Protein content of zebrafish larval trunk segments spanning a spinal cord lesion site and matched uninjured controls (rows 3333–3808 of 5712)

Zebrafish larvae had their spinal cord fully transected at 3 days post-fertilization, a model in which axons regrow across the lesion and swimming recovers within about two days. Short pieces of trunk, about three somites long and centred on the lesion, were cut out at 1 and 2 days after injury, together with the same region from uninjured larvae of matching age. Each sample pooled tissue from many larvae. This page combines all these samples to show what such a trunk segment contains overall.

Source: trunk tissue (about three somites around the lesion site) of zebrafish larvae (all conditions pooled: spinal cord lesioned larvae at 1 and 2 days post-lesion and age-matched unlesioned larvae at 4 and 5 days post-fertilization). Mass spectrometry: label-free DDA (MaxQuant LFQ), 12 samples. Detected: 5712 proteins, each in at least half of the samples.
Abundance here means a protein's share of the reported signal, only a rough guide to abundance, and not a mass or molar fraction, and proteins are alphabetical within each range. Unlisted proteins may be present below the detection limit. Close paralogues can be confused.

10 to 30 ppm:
gene	accession	description
A0A0G2KG42	A0A0G2KG42	Uncharacterized protein
A0A2R8Q8P7	A0A2R8Q8P7	Sm domain-containing protein
A0A2R8QAX6	A0A2R8QAX6	Nup54 domain-containing protein
A0A2R8QF30	A0A2R8QF30	Uncharacterized protein
abcg2a	A0A0J9YJL0	ATP-binding cassette, sub-family G (WHITE), member 2a
acacb	F1QX79	Acetyl-CoA carboxylase beta
aclyb	F1R515	ATP-citrate synthase
acsl4b	A5WV16	Acyl-CoA synthetase long chain family member 4b
acss1	F1QYS7	Acetyl-coenzyme A synthetase
actr10	F1R008	Actin-related protein 10
adar	E9QIW2	Adenosine deaminase RNA-specific
adrbk2	B5LZ08	G protein-coupled receptor kinase
aebp1b	F1RAC0	Inactive carboxypeptidase-like protein X2 isoform X1
agfg1a	F1R9R7	ArfGAP with FG repeats 1a
agps	F1QC72	Alkylglycerone-phosphate synthase
ahctf1	A0A286Y877	AT hook-containing transcription factor 1
ahsa1b	A0A0R4IE20	AHA1, activator of heat shock protein ATPase homolog 1b
aif1l	Q6PBZ5	Allograft inflammatory factor 1-like
aldh2.1	A2BGR9	Aldehyde dehydrogenase 2 family member, tandem duplicate 1
aldh5a1	A0A0R4IIB7	Succinate-semialdehyde dehydrogenase
aldh9a1b	Q802W2	4-trimethylaminobutyraldehyde dehydrogenase B
alox12	Q7T2A9	Arachidonate 12-lipoxygenase
alpk3a	M9MMA7	Alpha-kinase 3a
ambp	A7E2Q2	Alpha-1-microglobulin/bikunin precursor
amph	A0A0R4INS3	Amphiphysin
anpepb	A0A0R4IZV6	Aminopeptidase
ap3m2	A2CG10	AP-3 complex subunit mu-2
apmap	Q803F5	Adipocyte plasma membrane-associated protein
apoda.1	F1R0I2	Apolipoprotein Da, duplicate 1
apooa	Q3B747	MICOS complex subunit
aqp4	Q6AZD2	Aquaporin-4
arhgap17a	A0A286YAK8	Rho GTPase-activating protein 17a
arhgap35	A5PF53	Rho GTPase-activating protein 35b
arhgef16	B0S4U0	Rho guanine nucleotide exchange factor (GEF) 16
arl15b	F1RDR4	ADP-ribosylation factor-like 15b
arpc5lb	B0S516	Actin-related protein 2/3 complex subunit 5
asah1a	F1Q7Z4	N-acylsphingosine amidohydrolase (acid ceramidase) 1a
asah1b	Q6PH71	N-acylsphingosine amidohydrolase (acid ceramidase) 1b
ass1	Q66I24	Argininosuccinate synthase
atad2b	E7FE14	ATPase family AAA domain-containing 2B
atp13a1	F1R1X4	Cation-transporting ATPase
atp1a1a.5	B3DFZ2	Sodium/potassium-transporting ATPase subunit alpha
atp1b2a	Q9DGL2	Sodium/potassium-transporting ATPase subunit beta
atp2a2a	A9C3Q5	Calcium-transporting ATPase
atp6v1b2	A4FUM8	Vacuolar proton pump subunit B
atp6v1f	Q6DRK0	V-type proton ATPase subunit F
atpaf1	Q1L987	ATP synthase mitochondrial F1 complex assembly factor 1
atpaf2	A3KP55	ATP synthase mitochondrial F1 complex assembly factor 2
atrx	E7F4M2	ATRX chromatin remodeler
atxn2l	F1QA42	Ataxin 2-like
babam2	Q568D5	BRISC and BRCA1-A complex member 2
bag6	A0A2R8QDI1	BCL2-associated athanogene 6
bin2b	F1QJB5	Bridging integrator 2b
blvrb	B8JMC1	Biliverdin reductase B
bop1	A0JMQ0	Ribosome biogenesis protein bop1
bpnt2	Q2YDR3	Inositol monophosphatase 3
brd3b	A0A0J9YJN1	Bromodomain-containing 3b
c3a.2	F1QV29	Complement component c3a, duplicate 2
cab39l1	F1QQD3	Calcium-binding protein 39,-like 1
CABZ01108997.2	E7EZP8	Thioredoxin-related transmembrane protein 3b
cacybp	B0S6K3	Calcyclin-binding protein
calb2a	Q6PC44	Calbindin 2, like
casc3	Q1ECZ4	Protein CASC3
caska	B3DH78	Calcium/calmodulin-dependent serine protein kinase a
caspbl	B8A526	Caspase b,-like
cav2	A0M8V6	Caveolin
cbr1	Q7SYD0	Carbonyl reductase 1
cbsb	F1QIC0	Cystathionine beta-synthase
ccdc12	F1RCD0	Coiled-coil domain-containing 12
ccdc62	A0A2R8QQP2	Coiled-coil domain-containing 62
cdaa	A0A2R8RZC9	Cytidine deaminase
cdc34a	Q803V7	Cell division cycle 34 homolog (S. cerevisiae) a
cdcp1b	A0A2R8PY98	CUB domain containing protein 1
cdk5	Q9DE44	Cyclin-dependent kinase 5
cdk9	Q7SXE8	Cyclin-dependent kinase 9
ces2b	A0A0R4IU19	Si:ch211-93f2.1
ces3	Q1LUZ9	Carboxylic ester hydrolase
cfdp1	A3KPL8	Craniofacial development protein 1
cfi	A0A0G2L5F9	Peptidase S1 domain-containing protein
cgnl1	F1R1I5	Cingulin-like 1
CH73-131E21.2	A3KMT0	LUC7 domain-containing protein
chchd2	Q6PBS8	Coiled-coil-helix-coiled-coil-helix domain-containing 2
chd4a	Q1LYP4	Chromodomain helicase DNA-binding protein 4a
chmp1b	Q7ZVB1	Charged multivesicular body protein 1b
chrac1	F6NIX9	Chromatin accessibility complex subunit 1
ckmt2a	A0A2R9YJH5	Creatine kinase, mitochondrial 2a (sarcomeric)
cldni	Q90XR6	Claudin
cmbl	A7MBU9	Carboxymethylenebutenolidase homolog (Pseudomonas)
cnot3a	E9QGK5	CCR4-NOT transcription complex, subunit 3a
cnot9	Q6NWL4	CCR4-NOT transcription complex subunit 9
cnrip1a	Q6DBX3	Cannabinoid receptor-interacting protein 1a
cog5	A0A2R8RQB0	Component of oligomeric golgi complex 5
colgalt1	X1WCE6	Collagen beta(1-O)galactosyltransferase 1
comta	F4ZGF2	Catechol O-methyltransferase A
cops3	Q6P2U9	COP9 signalosome complex subunit 3
cops8	Q7ZUZ0	COP9 signalosome complex subunit 8
coq5	Q66L51	2-methoxy-6-polyprenyl-1,4-benzoquinol methylase, mitochondrial
coro1cb	E9QI46	Coronin
CR559945.3	E7EZI9	
crata	Q642H6	Carnitine O-acetyltransferase a
creld2	Q7SXF6	Cysteine-rich with EGF-like domain protein 2
crema	E9QD53	cAMP-responsive element-binding protein 1b
cryl1	B0UYA3	Crystallin, lambda 1
csnk1da/csnk1db	Q7T2E3	Casein kinase I isoform delta-A
csnk2a2b	E7FCZ6	Casein kinase 2, alpha prime polypeptide b
cspg5a	A0A2R8RMD7	Chondroitin sulfate proteoglycan 5a
ctdspla	A0A0R4IC10	CTD (carboxy-terminal domain, RNA polymerase II, polypeptide A) small phosphatase-like b
ctnnbl1	Q6P4V4	Catenin, beta-like 1
cul1a	Q6NYS3	Cullin 1a
cxadr	Q90Y50	Coxsackievirus and adenovirus receptor homolog
cyp2ad3	Q5TZ78	Cytochrome P450, family 2, subfamily AD, polypeptide 3
dcaf7	Q7T3E0	Ddb1 and cul4-associated factor 7
dclk2	A2A122	Doublecortin-like kinase 2a
dct	F1QRR2	Dopachrome tautomerase
dctn6	Q502J7	Dynactin subunit 6
ddah1	A0A0G2KXZ1	Uncharacterized protein
ddah2	A5PN62	Dimethylarginine dimethylaminohydrolase 2
ddx18	F1QLW8	RNA helicase
dgkaa	Q1ECW5	Diacylglycerol kinase
dhrs11b	F1R5X7	Dehydrogenase/reductase (SDR family) member 11b
dhrs12	B0UYL5	Dehydrogenase/reductase (SDR family) member 12
dhrs13a.3	F1R2W1	Dehydrogenase/reductase (SDR family) member 13a, duplicate 3
DKEY-226M8.1	Q5XJ46	Novel protein (Zgc:103692)
dlg1l	Q5PYH5	Discs large homolog 1-like protein
dlg3	A5PKT0	Discs, large homolog 3 (Drosophila)
dnaja3a	Q7ZUW0	DnaJ (Hsp40) homolog, subfamily A, member 3A
dnajc17	A0A0R4ILG8	DnaJ (Hsp40) homolog, subfamily C, member 17
dnm1b	E7FC95	Dynamin 1b
dpp7	A0A286YA26	Dipeptidyl-peptidase 7
ebag9	F1QVH3	Estrogen receptor-binding site-associated antigen 9
eef2k	Q6DGE0	Eukaryotic elongation factor 2 kinase
efemp2b	Q5WQV6	EGF-containing fibulin extracellular matrix protein 2b
ehbp1l1b	E7FDY6	EH domain-binding protein 1-like 1b
eif2b1	A0A0R4ILD9	Eukaryotic translation initiation factor 2B, subunit 1 alpha
eif4e3	Q66HY7	Eukaryotic translation initiation factor 4E type 3
eif4ebp3l	Q98TT6	Eukaryotic translation initiation factor 4E-binding protein 3-like
emc3	Q7SXW4	ER membrane protein complex subunit 3
emilin3a	F1QKH5	Elastin microfibril interfacer 3a
eny2	Q6DH42	Transcription and mRNA export factor ENY2
ephx1	F1QC05	Epoxide hydrolase
fam114a1	A0A286YBQ6	Family with sequence similarity 114 member A1
fam114a2	E9QJA6	Family with sequence similarity 114 member A2
fhl3a	E7EZP9	Four and a half LIM domains 3a
fis1	A0A2R8Q8G0	Mitochondrial fission 1 protein
fnbp1l	A0A0R4IAX0	Formin-binding protein 1-like
fstl1b	Q2PMI2	Follistatin-like 1b
fuca2	F1QWD0	Alpha-L-fucosidase
fundc1	Q6DH87	FUN14 domain-containing protein 1
fuom	Q7ZZ03	Fucose mutarotase
fut9d	Q2VU44	Alpha-1,3-fucosyltransferase 9D
fyco1a	A0A0R4IIH4	FYVE and coiled-coil domain autophagy adaptor 1a
gabpa	Q9I9E8	E4tf1-60 transcription factor
galk1	F1R3T4	Galactokinase 1
galk2	E7FDP4	Galactokinase 2
galm	B7ZDA2	Aldose 1-epimerase
galnt2	B0V0U4	Polypeptide N-acetylgalactosaminyltransferase
galnt7	A0A286YBK3	Polypeptide N-acetylgalactosaminyltransferase
gapvd1	E7F237	GTPase-activating protein and VPS9 domains 1
gart	A0A0G2KGL2	Phosphoribosylglycinamide formyltransferase
gcc1	Q5RGI3	GRIP and coiled-coil domain-containing 1
gclm	A8WHP4	Glutamate-cysteine ligase, modifier subunit
gcshb	Q6DGX4	Glycine cleavage system H protein
gdpd3a	Q6P2T3	Glycerophosphodiester phosphodiesterase domain containing 3
glyr1	Q5RKN4	Cytokine-like nuclear factor N-PAC
gmppaa	Q6GMK8	Mannose-1-phosphate guanylyltransferase regulatory subunit alpha-A
gnao1b	Q6P967	Guanine nucleotide-binding protein (G protein), alpha-activating activity polypeptide O, b
gnas	F1QJX7	GNAS complex locus
gnb1	Q6PH57	Guanine nucleotide-binding protein G(I)/G(S)/G(T) subunit beta-1
gnb4b	A0A2R8RKX9	Guanine nucleotide-binding protein (G protein), beta polypeptide 4b
gng12a	A0A0R4IHM6	Guanine nucleotide-binding protein subunit gamma
gng7	Q6DGZ5	Guanine nucleotide-binding protein subunit gamma
gnl2	A0A0R4IXF1	Nucleolar GTP-binding protein 2
gnl3	Q6DRP2	Guanine nucleotide-binding protein-like 3
gpa33	F1R3V4	Glycoprotein A33 (transmembrane), paralog b
gphna	D3KYK7	Molybdopterin molybdenumtransferase
gpt2	F1R6D2	Glutamic pyruvate transaminase (alanine aminotransferase) 2
grwd1	F1QGP3	Glutamate-rich WD repeat-containing 1
gsk3b	Q9YH60	Glycogen synthase kinase 3
gtf2b	A0A0R4IRB5	General transcription factor IIB
habp2	F1QW52	Hyaluronan-binding protein 2
heatr3	Q6P3I0	HEAT repeat-containing 3
herc2	E7EYK8	HECT and RLD domain-containing E3 ubiquitin protein ligase 2
herc4	E7F700	HECT and RLD domain-containing E3 ubiquitin protein ligase 4
hint2	A3KP93	Hint2 protein
hip1	F1R6L2	Huntingtin-interacting protein 1
hkdc1	B8A5H6	Hexokinase domain-containing 1
hrasa	Q503B6	HRas proto-oncogene, GTPase a
hsbp1a	Q5BJ18	Heat shock factor-binding protein 1a
hsd11b1l	Q6PUF3	Hydroxysteroid 11-beta-dehydrogenase 1-like protein
hspbp1	A0A0R4ILS8	HSPA (heat shock 70kDa)-binding protein, cytoplasmic cochaperone 1
htra1a	Q6GMI0	Serine protease HTRA1A
hyal2b	Q1LXC3	Hyaluronidase
igbp1	B8JM93	Immunoglobulin (CD79A)-binding protein 1
il6st	F1RCZ2	Interleukin 6 signal transducer
ilvbl	Q6NV04	2-hydroxyacyl-CoA lyase 2
imp3	A0A2R8QAU3	IMP U3 small nucleolar ribonucleoprotein 3
irf2bp2b	A0A0R4ITA7	Interferon regulatory factor 2-binding protein 2-B
itga3a	F1R108	Integrin, alpha 3a
jagn1b	Q1L864	Protein jagunal homolog 1-B
kctd12.2	Q561T3	Potassium channel tetramerisation domain-containing 12.2
klc4	I3ITH2	Kinesin light chain
l2hgdh	B8A6D3	L-2-hydroxyglutarate dehydrogenase
lamtor1	E7FBZ6	Late endosomal/lysosomal adaptor, MAPK and MTOR activator 1
lamtor3	Q503S6	Ragulator complex protein LAMTOR3
lars2	F1R7M6	Leucyl-tRNA synthetase 2, mitochondrial
lgals1l1	F1QGM0	Galectin
lgals3bpb	Q6NY73	Galectin-3-binding protein B
lims1	A0A2R8Q6Q2	LIM domain-containing protein
llgl2	Q7SZE3	LLGL scribble cell polarity complex component 2
lmo7a	B0UYM8	LIM domain 7a
lnpep	A0A0R4IIN9	Aminopeptidase
LOC100332784	E7FCP7	
LOC100535236	F1QGS9	Beta-glucuronidase
LOC101883740	X1WCQ3	Synaptic vesicle glycoprotein 2Bb
LOC101885612	A0A2R8Q9P1	Si:ch73-42p12.2
LOC557507	E7FFC4	Apoptosis-inducing factor mitochondria-associated 2
LOC557745	E7FEH9	Proliferation and apoptosis adaptor protein 15
LOC564649	F1R7W6	3-oxoacyl-[acyl-carrier-protein] synthase
LOC565130	E7F7U1	Paxillin
LOC567928	F1QIJ3	Laminin, gamma 2
LOC568872	A0A286YA89	Anion exchange protein
LOC570106	E7F9M6	ATP-dependent 6-phosphofructokinase
LOC797473	E7F3A6	Uncharacterized protein
lratb.1	A0A0R4IX64	Si:ch73-132f6.5
lrba	A0A286Y8V9	LPS-responsive vesicle-trafficking, beach and anchor-containing
lrrc59	Q6NWG1	Leucine-rich repeat-containing protein 59
lzic	Q6DHH7	Protein LZIC
map1lc3a	Q6NX90	Microtubule-associated protein 1 light chain 3 alpha
map7d1b	A0A0R4ILJ1	MAP7 domain-containing 1b
mapkapk2a	Q7T2F2	MAPK-activated protein kinase 2a
mapre3b	Q6GMJ3	Microtubule-associated protein, RP/EB family, member 3b
mapta	E7FH04	Microtubule-associated protein
marcksl1a	Q6PD99	MARCKS-related protein 1-A
mark2b	A2CEF7	Non-specific serine/threonine protein kinase
mat2b	Q5BJJ6	Methionine adenosyltransferase 2 subunit beta
max	P52161	Protein max
mbd3a	Q7ZTV2	Methyl-CpG binding protein 3a
mbd3b	A0A2R8QPC3	Methyl-CpG-binding domain protein 3b
med8	Q6NYT1	Mediator of RNA polymerase II transcription subunit 8
mef2cb	A0A2R8QP40	Myocyte enhancer factor 2cb
mgst2	E9QJ92	Microsomal glutathione S-transferase 2
mier1a	A0A0R4IM18	Mesoderm induction early response 1a, transcriptional regulator
mlpha	Q05AI5	Melanophilin a
mob4	Q6DH28	MOB family member 4, phocein
mri1	A9JRE2	Methylthioribose-1-phosphate isomerase
mrpl13	F1QQ34	Mitochondrial ribosomal protein L13
mrpl14	Q7ZUH5	Large ribosomal subunit protein uL14m
mrpl16	B8JM36	Mitochondrial ribosomal protein L16
mrpl19	Q6DC47	Mitochondrial ribosomal protein L19
mrpl38	F1QA41	Mitochondrial ribosomal protein L38
mrpl48	F1QEF5	Mitochondrial ribosomal protein L48
mrpl57	Q6PBR7	Large ribosomal subunit protein mL63
mrps18b	Q566S7	Mitochondrial ribosomal protein S18B
mrps26	Q6DH29	Mitochondrial ribosomal protein S26
mrps28	A5PMP2	Mitochondrial ribosomal protein S28
mrps33	Q6L5P4	Mitochondrial ribosomal protein S33
mrps36	A8WHV7	Mitochondrial ribosomal protein S36
mss51	F1RC59	MSS51 mitochondrial translational activator
mta2	F1QLG2	Metastasis-associated 1 family, member 2
mtdhb	F1QAS0	Metadherin b
muc5.2	X1WG18	Mucin 5.2
myo1b	F1R617	Myosin IB
naa25	E7FD56	N-alpha-acetyltransferase 25, NatB auxiliary subunit
nadk2	A0A0R4IKV3	NAD kinase 2, mitochondrial
ncalda	A9JTH1	Neurocalcin-delta A
ndufb11	Q1LYN0	NADH:ubiquinone oxidoreductase subunit B11
nfyc	Q7ZVY3	Nuclear transcription factor Y, gamma
nhlrc2	U3JAV2	NHL repeat-containing 2
nip7	Q503P2	60S ribosome subunit biogenesis protein NIP7 homolog
nmnat1	E9QH56	Nicotinamide-nucleotide adenylyltransferase
noc4l	Q4VBT2	Nucleolar complex protein 4 homolog
nol7	F1QS46	Nucleolar protein 7
nop53	A0A2R8Q037	Ribosome biogenesis protein NOP53
npc1	A0A0R4IZV0	Niemann-Pick disease, type C1
npl	Q6NYR8	N-acetylneuraminate lyase
nt5dc1	F1QPB0	5-nucleotidase domain-containing 1
nucks1a	Q66I37	Nuclear casein kinase and cyclin-dependent kinase substrate 1
nudt2	Q6DG97	Nudix (nucleoside diphosphate-linked moiety X)-type motif 2
nudt9	F1QL34	Nudix (nucleoside diphosphate-linked moiety X)-type motif 9
nup188	E7EXJ6	Nucleoporin 188
osbpl2a	E7F4S3	Oxysterol-binding protein
p3h3	F1QB32	Prolyl 3-hydroxylase 3
paplna	E7F419	Papilin a, proteoglycan-like sulfated glycoprotein
parn	Q7ZU92	Poly(A)-specific ribonuclease PARN
parp4	A0A2R8RUY6	
pbrm1l	E7EZ71	Polybromo 1,-like
pdlim2	X1WCK0	PDZ and LIM domain 2 (mystique)
pelp1	F1RE30	Proline, glutamate and leucine-rich protein 1
pex19	F1QB57	Peroxisomal biogenesis factor 19
pgrmc2	Q7SZC7	Progesterone receptor membrane component 2
phex	F1R6K1	Phosphate-regulating endopeptidase homolog, X-linked
phip	A0A2R8RQ90	Uncharacterized protein
phkg1b	F1QE53	Phosphorylase kinase, gamma 1b (muscle)
picalma	F1QKW9	Phosphatidylinositol-binding clathrin assembly protein a
pip4k2aa	B3DJ34	Phosphatidylinositol-5-phosphate 4-kinase, type II, alpha a
pklr	E7F9R3	Pyruvate kinase
pla2g15	A0A0R4IE29	Phospholipase A2, group XV
plcd1a	A0A0R4IGD7	Phosphoinositide phospholipase C
pls1	A5PM88	Plastin 1 (I isoform)
pltp	Q6DEI0	Phospholipid transfer protein
pno1	Q6VEU3	RNA-binding protein PNO1
polb	Q6DRD3	DNA polymerase beta
poldip3	A0A0J9YJ24	Polymerase (DNA-directed), delta-interacting protein 3
ppan	F1QUZ5	Peter pan homolog
ppm1aa	A0A286Y912	Protein phosphatase, Mg2+/Mn2+-dependent, 1Aa
ppme1	Q7ZV37	Protein phosphatase methylesterase 1
ppp1r3f	A0A0R4IXC4	Si:ch211-167b20.8
ppp2r2d	Q6NY64	Serine/threonine-protein phosphatase 2A 55 kDa regulatory subunit B delta isoform
ppp3cca	A0A286YA34	Serine/threonine-protein phosphatase
prkci	Q90XF2	Protein kinase C iota type
prkg1a	Q7T2E5	cGMP-dependent protein kinase
prpf3	Q6DRF8	PRP3 pre-mRNA-processing factor 3 homolog (yeast)
prpf4	Q6PH45	PRP4 pre-mRNA-processing factor 4 homolog (yeast)
prpf4bb	F1QWY2	Pre-mRNA-processing factor 4Bb
prps1b	Q08CA5	Phosphoribosyl pyrophosphate synthetase 1B
prrc2a	Q1LWP7	Proline-rich coiled-coil 2A
prss16	F1Q7G9	Serine protease 16
psma2	Q4VBR8	Proteasome subunit alpha type
psmd10	Q6TGV5	Gankyrin
psmd9	Q6DH53	Proteasome 26S subunit, non-ATPase 9
psme4b	F1R2X6	Proteasome activator complex subunit 4B
ptenb	Q7ZZ56	Phosphatidylinositol 3,4,5-trisphosphate 3-phosphatase and dual-specificity protein phosphatase PTEN
ptk2bb	Q7T2P8	Proline-rich tyrosine kinase 2
ptprf	A4IFW2	Receptor-type tyrosine-protein phosphatase F
ptrh2	F1Q6B2	Peptidyl-tRNA hydrolase 2
pvalb6	Q804W1	Parvalbumin 6
pvrl1b	F1RC82	Nectin cell adhesion molecule 1b
pycr3	Q5SPD7	Pyrroline-5-carboxylate reductase 3
qki2	Q6P104	Protein quaking-B
qsox1	B0UXN0	Sulfhydryl oxidase
rabep1	A2CEI3	Rabaptin, RAB GTPase-binding effector protein 1
ralba	Q6DC92	V-ral simian leukemia viral oncogene homolog Ba (ras-related)
raly	F1QKR6	RALY heterogeneous nuclear ribonucleoprotein
rap1gds1	F1RAN8	Rap1 GTPase-GDP dissociation stimulator 1
rbfox2	F1QZC1	RNA-binding fox-1 homolog 2
rbm25b	A8DZA0	RNA-binding motif protein 25b
rbm39b	Q58ER0	RNA-binding motif protein 39b
rca2.1	A2AR65	Regulator of complement activation group 2 gene 1
rcn2	A0A2R8Q3H4	Reticulocalbin 2
reps1	Q5VSI7	RALBP1-associated Eps domain-containing 1
rgcc	A8WHV1	Regulator of cell cycle
rif1	B0UY57	Replication timing regulatory factor 1
riok1	B0UXW2	Serine/threonine-protein kinase RIO1
rnaseh2a	Q6TNR0	Ribonuclease
rpf2	Q6P0C5	Brix domain containing 1
rpgrip1l	E7F4E7	RPGRIP1-like
rpz2	F1QKP8	Rapunzel 2
rrp15	Q7ZV20	RRP15-like protein
rtca	Q7ZUX5	RNA 3-terminal phosphate cyclase
rwdd1	F1Q5G7	RWD domain-containing 1
sart3	B3DJT0	Spliceosome associated factor 3, U4/U6 recycling protein
sash1a	Q5TZ33	SAM and SH3 domain-containing 1a
scarb2	Q8JGR8	Lysosome membrane protein II
scg2b	A0JMK6	Secretogranin-2b
sdr16c5a	A8E7S3	Short chain dehydrogenase/reductase family 16C, member 5a
sdr16c5b	Q7SZ49	Short chain dehydrogenase/reductase family 16C, member 5
sdr39u1	A0A0R4IBT7	Short chain dehydrogenase/reductase family 39U, member 1
sec13	Q7T2E1	SEC13 homolog (S. cerevisiae)
sec23ip	A0A0R4IDW9	SEC23-interacting protein
seh1l	Q6TGU2	Nucleoporin SEH1
selenot2	Q502K9	Selenoprotein T2
selenow2a	A0A2R8Q6M5	Selenoprotein W, 2a
serpine2	Q7ZVL5	Serine (Or cysteine) proteinase inhibitor, clade E (Nexin, plasminogen activator inhibitor type 1), member 2
setd2	F1QJI9	SET domain-containing 2, histone lysine methyltransferase
sf3b4	Q6NWB3	Splicing factor 3b, subunit 4
sh3gl2	Q803T6	SH3 domain-containing GRB2-like 2a, endophilin A1
si:cabz01090193.1	A0A140LGH7	Si:cabz01090193.1
si:ch1073-219n12.1	A0A286YAV6	Protein phosphatase 1 regulatory subunit 9A-like A
si:ch211-107o10.3	F1QCW3	Si:ch211-107o10.3
si:ch211-132g1.3	R4GEZ2	
si:ch211-14a17.10	F1R4U6	
si:ch211-198n5.11	A9C3S0	methylcrotonoyl-CoA carboxylase
si:ch211-200p22.4	A0A286Y9Z9	Phosphatidylinositol-binding clathrin assembly protein
si:ch211-214b16.4	F1Q5P9	NACHT domain-containing protein
si:ch211-251p5.5	E7FA22	Protein tyrosine phosphatase 4A3b
si:ch211-276i12.7	E7F3D6	SCY1-like, kinase-like 1
si:ch211-71n6.4	A0A0R4IYT8	Carboxylic ester hydrolase
si:ch73-347e22.8	A0A0R4ICP4	Si:ch73-347e22.8
si:ch73-44m9.3	X1WCY9	
si:dkey-16i5.10	F1R8M8	Ribosomal L1 domain-containing 1
si:dkey-187j14.4	F1QVS2	Si:dkey-187j14.4
si:dkey-201c1.2	F8W494	Solute carrier family 25 member 22a
si:dkey-27h10.2	F6P6I6	Si:dkey-27h10.2
si:dkey-40c11.2	F1QWF1	Si:dkey-40c11.2
si:dkey-4e7.3	B0S739	Si:dkey-4e7.3
si:dkey-82j4.2	A0A2R8QE54	Si:dkey-82j4.2
si:dkeyp-77c8.3	B7ZCX8	Si:dkeyp-77c8.3
si:rp71-61h23.4	F1QGJ3	Perilipin
slc22a7a	A4IG77	Solute carrier family 22 member 7a
slc4a1a	Q7ZZJ7	Anion exchange protein
smarce1	Q803S1	SWI/SNF-related, matrix-associated, actin-dependent regulator of chromatin, subfamily e, member 1
sncgb	A0A2R8RP85	Synuclein, gamma b (breast cancer-specific protein 1)
snx3	Q3B7E7	Sorting nexin 3
snx9b	Q5SPP2	Sorting nexin
sorl1	X1WHE3	Sortilin-related receptor, L(DLR class) A repeats-containing
srpx	Q58ED3	Sushi-repeat-containing protein
srsf10b	Q7SZS0	Serine and arginine-rich-splicing factor 10b
stat6	B3DGV1	Signal transducer and activator of transcription
stim1a	A0A2R8RIM0	Stromal interaction molecule 1a
styxl2	F1QWM2	Serine/threonine/tyrosine-interacting-like protein 2
surf4	Q7SZQ7	Surfeit locus protein 4
surf4l	Q6DGJ8	Surf4l protein
syn2a	F1R0A8	Synapsin IIa
syne1a	F1R7J6	Spectrin repeat-containing, nuclear envelope 1a
syne2b	F1QGB0	Spectrin repeat-containing, nuclear envelope 2b
sypl2a	F1Q7F9	Synaptophysin-like 2a
syt1a	Q5TZ27	Synaptotagmin Ia
tada3	Q7SY21	Transcriptional adapter 3
tbca	Q7ZV25	Tubulin-specific chaperone A
tcea1	Q7T3C1	Tcea1 protein
tcerg1a	A0A0R4IV33	Transcription elongation regulator 1a (CA150)
tcof1	E7F9D9	Si:ch73-308l14.2
tgm1l4	A0A0R4INB1	Transglutaminase 1-like 4
tifa	A0A1D5NSL5	TRAF-interacting protein with FHA domain-containing protein A
timm23	Q7T2P6	Mitochondrial import inner membrane translocase subunit Tim23
tiprl	F1QRY4	TIP41, TOR-signaling pathway regulator-like (S. cerevisiae)
tjp3	F1R3X0	Tight junction protein 3
tln2b	A0A2R8PXH2	Talin 2b
tmem256	Q568J8	Transmembrane protein 256
tmem41ab	Q6NV38	Transmembrane protein 41A-B
tmlhe	E7F0M9	Trimethyllysine hydroxylase, epsilon
tmx2a	A8WG88	Thioredoxin-related transmembrane protein 2-A
tns1a	E7F355	Tensin 1a
tns1b	F1Q649	Tensin 1b
tom1l2	E7F811	Target of myb1-like 2 membrane-trafficking protein
trappc2l	A0A2R8S035	Trafficking protein particle complex 2-like
trappc3	Q1LUV8	Trafficking protein particle complex subunit
trappc4	F1QNE7	Trafficking protein particle complex subunit
trip12	F1RCR6	E3 ubiquitin-protein ligase TRIP12
trnau1apl	Q4KM14	tRNA selenocysteine 1-associated protein 1-like
tsr1	A0A0R4IKX4	TSR1 ribosome maturation factor
ttc4	A0A2R8Q6C0	Tetratricopeptide repeat domain 4
ttc9c	Q7ZUI3	Tetratricopeptide repeat domain 9C
tubg1	Q7ZVM5	Tubulin gamma chain
tubgcp2	F1QT47	Gamma-tubulin complex component
u2af2a	E7F8Y4	U2 snRNP auxiliary factor large subunit
uap1l1	Q7ZWD4	UDP-N-acetylhexosamine pyrophosphorylase-like protein 1
ube2l3b	A2BIR3	Ubiquitin-conjugating enzyme E2L 3b
ube3a	A0A2R8RIT0	Ubiquitin protein ligase E3A
ubl5	Q7SXF2	Ubiquitin-like protein 5
ubr3	F1QJX5	E3 ubiquitin-protein ligase ubr3
ufsp2	Q7T347	Ufm1-specific protease 2
ugt2a4	B8JMA6	UDP glucuronosyltransferase 2 family, polypeptide A4
ugt2b6	F1QRV5	UDP-glucuronosyltransferase
upb1	B0V1I3	Ureidopropionase, beta
urah	Q06S87	5-hydroxyisourate hydrolase
utp15	Q7ZW33	U3 small nucleolar RNA-associated protein 15 homolog
vamp8	Q7ZUC1	Vesicle-associated membrane protein 8 (Endobrevin)
vtg6	A0A2R8QKR3	Vitellogenin 6
wbscr16	A2BFP4	RCC1-like
wdr36	A3KPR1	WD repeat domain 36
wu:fa20b03	F1Q4N6	Uncharacterized protein KIAA1143 homolog
wu:fb16f03	A0A2R8QH90	Uncharacterized protein
wwtr1	Q307I6	WW domain-containing transcription regulator 1
xrcc5	A0A0R4IB13	X-ray repair cross-complementing protein 5
ylpm1	F6P6X1	YLP motif-containing 1
zak	I3ISI6	Sterile alpha motif and leucine zipper-containing kinase AZK
zbtb8os	Q566V0	Protein archease
zfr	Q6PCR6	Zinc finger RNA-binding protein
zgc:109981	B8JKP3	Thiopurine S-methyltransferase, tandem duplicate 1
zgc:136564	A4FUL9	Queuosine salvage protein
zgc:136872	F1QW40	Zgc:136872
zgc:154045	Q08BX0	RAB21, member RAS oncogene family
zgc:158296	F1QL53	Caveolin
zgc:158423	F1R3F0	
zgc:158828	A0A2R8RJ08	
zgc:171480	A8WHP2	39S ribosomal protein L55, mitochondrial
zgc:55733	A0A0R4IKH3	
zgc:63831	F1QDA2	Napsin A aspartic peptidase
zgc:77938	Q6NZZ1	Alcohol dehydrogenase 6
zgc:85789	Q6NWE0	Ester hydrolase C11orf54 homolog
zgc:86609	B0V1B5	ER membrane protein complex subunit 3
znf207a	Q6P0T3	Zinc finger protein 207, a
znf319	F1R2T0	Zinc finger protein 319b
zng1	B0R0B1	Zinc-regulated GTPase metalloprotein activator 1
zpr1	Q1LY31	ZPR1 zinc finger